**ADSS1 (Adenylosuccinate synthetase isozyme 1), Equus caballus [A0A3Q2GSI4]**

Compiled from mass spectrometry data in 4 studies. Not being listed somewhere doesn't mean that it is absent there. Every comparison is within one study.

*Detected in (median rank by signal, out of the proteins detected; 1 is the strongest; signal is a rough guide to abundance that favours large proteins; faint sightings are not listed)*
• left ventricle	no. 220 of 2700 (1 study)
• right atrium	no. 320 of 3000 (1 study)
• articular cartilage	no. 530 of 3000 (1 study)
• left atrium	no. 560 of 2800 (2 studies, 400 to 730)
• superficial digital flexor tendon	no. 850 of 4600 (1 study)
• deep digital flexor tendon	no. 1200 of 3900 (1 study)
• common digital extensor tendon	no. 1600 of 3800 (1 study)

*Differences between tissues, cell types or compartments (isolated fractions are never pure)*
• Equus caballus; superficial digital flexor tendon vs common digital extensor tendon: 2.2× higher (n=19)